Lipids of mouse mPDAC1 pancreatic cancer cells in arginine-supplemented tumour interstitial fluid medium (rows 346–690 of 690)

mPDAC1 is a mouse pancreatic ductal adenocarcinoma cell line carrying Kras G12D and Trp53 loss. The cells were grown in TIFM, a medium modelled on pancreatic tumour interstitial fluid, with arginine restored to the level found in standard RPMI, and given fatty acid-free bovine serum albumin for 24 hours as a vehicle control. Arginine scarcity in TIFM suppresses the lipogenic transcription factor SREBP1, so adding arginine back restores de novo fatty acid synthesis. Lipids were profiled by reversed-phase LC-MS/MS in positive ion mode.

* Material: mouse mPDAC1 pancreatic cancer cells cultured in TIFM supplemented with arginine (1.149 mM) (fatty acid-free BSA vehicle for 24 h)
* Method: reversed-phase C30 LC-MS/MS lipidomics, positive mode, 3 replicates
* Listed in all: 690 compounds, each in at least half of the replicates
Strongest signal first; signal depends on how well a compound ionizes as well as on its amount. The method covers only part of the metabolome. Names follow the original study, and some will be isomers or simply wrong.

PC 16:3_16:0; TG 16:0_17:0_18:1; PC 39:2; SM 36:0;O2; TG 14:1_18:1_22:6; LPC 18:0; CAR 16:0; PE 38:4; TG P-6:0_16:3_18:0; PE P-18:0_20:3; PE 42:7; PC 18:1_17:2; LPE 19:1.
PE O-18:1_20:3; TG 15:0_19:1_21:1; TG 14:1_16:0_16:1: seen in 2 of 3; PE O-34:1; PS 36:1; Cer 18:1;O2/16:0; LPE 20:3; TG 18:0_30:1; HexCer 18:2;O2/22:0; TG O-16:0_18:1_22:4; TG 12:0_12:0_20:0: seen in 2 of 3; PC P-37:9; Cer 18:1;O2/23:1.
PE P-18:3/20:4; PC O-20:4/18:0; PC P-13:1_22:6; PE-Cer 16:1;O2/19:0; PC O-40:5; LPC 29:0; SM 43:4;O2; PC 41:6; TG 12:1_22:5_23:0; TG O-4:0_14:0_20:3; PC O-39:8; Cer 18:1;O2/15:0; TG 16:0_20:3_22:1.
Cholesterol; PE P-20:3_22:6; PC 40:8; DG 18:1_18:2; LPC P-20:4; SM 34:4;O2; PE 38:1; DG O-17:1_20:1: seen in 2 of 3; SM 37:1;O2; PC O-35:4; PE 20:0_20:4; TG 18:1_20:1_22:4; LPC 19:1.
PE 42:6; PE 40:4; DG 18:0_22:5; TG 18:1_18:1_20:5; TG 13:1_16:0_24:2; PE P-20:1_22:5; PC 17:0; PE P-16:0_16:0; LPC 20:5; PE P-20:0_20:4; PC 20:4_21:0; TG O-12:1_6:0_22:4; PC O-42:6.
PC 38:0; TG 12:0_16:0_21:1; PC O-18:4/20:3; TG 18:1_20:0_22:4; TG 16:1_16:1_17:1; TG P-6:0_12:0_18:1; PE 42:5; DG 18:1_18:1; TG 18:1_18:2_22:1; DG 18:0_18:0: seen in 2 of 3; PE 19:0_20:4; PC 44:10; PC O-38:7.
PE 40:3; TG O-16:0_16:0_16:1; PC 36:6; LPC O-18:2; TG 17:1_18:1_20:1; HexCer 44:1;O2; SM 43:2;O2; PC O-38:1; PE O-38:6; PC 30:2; LPC O-22:6; PC O-42:4; LPE 20:5.
PC 40:0; TG 22:6_37:3; TG 12:0_22:4_24:0; TG O-13:0_19:1_22:5; PC O-37:7; TG O-4:0_16:0_18:4; PC 35:0; TG 16:1_16:1_18:3; TG 18:0_20:4_20:5; SM 41:4;O3; TG 18:2_22:6_24:1; PC 15:1_22:6; SM 18:2;O2/18:0.
PC O-12:1_22:6; PC P-20:0; TG 17:0_18:1_20:3; PC 44:12; TG 18:1_19:0_20:4; TG O-14:0_18:1_20:0; TG O-29:4_7:0_16:1; HexCer 18:2;O2/16:0; PC O-36:1; PC 17:0_18:1; PE P-18:2/20:4; SM 18:2;O2/24:2; TG 18:4_19:0_19:0.
TG 17:0_18:1_18:1; CE 24:4; LPC 29:1; SM 32:0;O2; TG O-14:0_18:0_22:4; Cer 18:1;O2/17:0; TG 17:1_18:1_22:3; PE 39:5; PE 37:1; TG O-22:1_12:1_16:0; PC O-36:0; PE 38:6; DG 16:0_18:1.
PA O-4:0_15:0; TG 15:0_18:1_20:4; TG O-12:0_22:1_22:6; PC 39:6; PE P-16:1/22:5; PC 39:7; PC 31:3; PE 20:5_16:0; TG 18:1_20:4_24:1; TG O-32:0_22:6; SM 19:2;O2; TG 13:0_16:0_22:3; TG 18:1_19:0_20:3.
PE 18:2_20:4; LPE 18:0; PC 44:5; PC 41:7; SM 18:1;O2/22:0; PC O-40:4; PE 39:3; PE 39:7; SM 44:2;O2; PE P-16:1/22:6; PC O-34:3; TG O-18:0_16:0_22:4; TG 20:3_22:4_22:5.
TG 18:0_22:4_22:6; PE 40:8; PC P-18:4/16:0; PE P-18:0/16:0; TG P-14:2_18:1_22:0; PC O-34:5; PG 16:0_18:1: seen in 2 of 3; PC O-36:7; TG 18:0_18:1_19:0; HexCer 18:1;O2/14:0; SM 42:0;O2; PC 29:2; TG 16:0_16:0_24:0.
HexCer 18:1;O2/21:0; PC O-22:6/18:0; PC 31:1; PC 14:0_15:1; PC O-37:4; CAR 14:0; PE 32:2; HexCer 20:1;O2/24:1; TG 18:0_20:0_20:4; TG 22:5_40:2; LPC 17:1; TG P-9:0_9:0_20:3; SM 18:1;O2/17:0.
PE P-17:0_22:5; PC 40:9; TG 16:1_18:1_26:1; TG 66:11; PC O-36:6; PC O-31:0; TG O-18:0_14:0_16:0; SM 35:2;O2; SM 44:1;O2; MG O-24:6; PE P-17:0_18:1; SM 52:2;O3; PC P-18:4_18:1.
PC 36:5; PE P-17:1_18:1; Cer 18:2;O2/23:0; PE O-14:1_18:2; Hex2Cer 40:1;O2; PC O-33:0; PC O-14:1_22:6; Hex2Cer 18:1;O2/24:0; DG 18:0_20:4; SM 52:3;O3; TG 16:2_22:5_26:4; SM 43:1;O2; PC 37:8.
TG 18:2_20:2_20:3; PC P-39:10; Cer 18:1;O2/24:0; TG O-16:1_14:0_16:0; PC 35:6; DG 18:0_18:2; LPC 16:0; TG 18:1_20:0_22:6; TG 18:1_18:1_26:3; PE O-36:1; SM 35:1;O2; Cer 18:1;O2/20:0; PC 29:0.
TG 16:0_18:0_19:1; DG 17:0_20:4; TG O-16:0_16:0_20:4; DG 16:0_20:3; DG 18:0_18:1; TG O-16:0_22:4_22:5; TG 22:6_42:4; TG O-32:1_22:6; HexCer 42:3;O2; SM 18:1;O2/23:0; TG 17:0_32:1; DG 18:1_22:6; TG 18:1_22:5_24:1.
TG 15:0_20:1_22:1; HexCer 19:1;O2/24:1; PA O-22:3_18:1; PE 36:6; SM 39:1;O3; TG O-18:0_14:1_16:1; PE O-18:2_20:1; PC O-37:6; TG O-18:1_18:1_22:6; PE 18:3_20:4; Cer 19:1;O2/24:1; TG 22:4_37:1; DG O-12:0_22:0.
HexCer 42:1;O2; SM 43:4;O3; DG 20:1_20:4; TG 16:0_18:0_23:1; PE 38:8; TG O-18:0_14:0_14:0; LPC 30:1; TG O-16:0_22:5_22:5; TG O-16:0_18:1_20:1; TG O-9:0_16:0_29:1; TG O-43:7_15:0; TG 16:0_20:1_22:5; TG 18:0_18:0_24:2.
LPC 20:1; PC 44:6; HexCer 18:1;O2/18:4; TG 22:6_34:4; PC O-35:7; TG O-18:0_18:1_22:4; TG 16:1_20:0_24:0; TG O-16:1_22:3_22:4; PC 30:3; PC 44:2; DG 18:0_20:5; PE O-34:4; PC 37:1.
PC O-31:1; PC 28:1; PC 42:3; TG O-16:0_18:0_20:4; TG O-16:0_22:5_22:6; PC 34:5; DG 16:0_22:6; PC 31:2; TG 12:0_16:3_20:0; TG 14:0_16:1_22:6; CE 24:3; TG O-18:1_16:0_16:3; BMP 22:6_22:6.
TG 20:0_20:1_20:3; PC O-18:4/18:2; DG 18:0_20:3; PC O-18:3/16:0; PC O-18:4/22:1; CE 26:5; TG O-38:3_16:0; TG 22:4_42:1; PC 44:1; PC 19:2; PA O-16:2_20:3; TG O-18:0_18:0_22:5; TG O-20:1_16:1_22:5.
BMP 22:5_22:6; TG 18:1_20:4_21:1; CE 24:6; PC 32:4; PC O-33:1; TG 52:7; PC 17:0_22:6; TG 18:2_22:6_22:6; TG 18:2_20:2_24:0; PE 42:1; PC O-38:3; TG 16:0_18:1_25:1; PC O-40:8.
PE P-18:0_23:1; TG 12:0_18:3_20:0; PC O-40:3; TG 18:1_22:5_24:0; PC O-13:0/22:1; TG O-20:0_16:2_18:1; PC O-38:2; CAR 13:0; PC O-39:5; PC 32:3; TG 17:1_18:1_24:1; TG 16:0_20:3_24:0; TG O-20:1_16:1_18:1.
DG O-16:0_22:5; TG 16:0_18:0_18:3: seen in 2 of 3; PC 36:7; TG 16:0_22:6_24:1; PC 33:5; TG O-16:0_18:1_22:1; TG 22:6_40:1; PE 18:3_18:2: seen in 2 of 3; MG 15:1: seen in 2 of 3; TG 18:1_22:6_24:0; PC 35:3; PE 18:3_16:0: seen in 2 of 3; TG 18:1_20:2_22:5.
DG O-18:0_22:5; HexCer 42:4;O2: seen in 2 of 3; DG O-18:0_22:6; PC O-32:3; PC O-37:9: seen in 2 of 3; PE 40:9: seen in 2 of 3; PC 37:9: seen in 2 of 3.